Canis lupus GPRC5B, G protein-coupled receptor class C group 5 member B

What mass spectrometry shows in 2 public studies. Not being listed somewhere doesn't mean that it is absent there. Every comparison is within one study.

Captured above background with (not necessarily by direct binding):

claudin 1 pull-down vs GFP alone — anti-GFP pull-downs from MDCK-C7 cells expressing tagged human claudins or GFP — quantified only in Claudin 1 (n=4)
claudin 24 pull-down vs GFP alone — anti-GFP pull-downs from MDCK-C7 cells expressing tagged human claudins or GFP — 4.5x (n=4)
claudin 5 pull-down vs GFP alone — anti-GFP pull-downs from MDCK-C7 cells expressing tagged human claudins or GFP — 3.9x (n=4)

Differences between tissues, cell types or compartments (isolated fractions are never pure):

SEC fraction 3 vs SEC fraction 5 — pooled cerebrospinal fluid from dogs — 38x higher (n=3)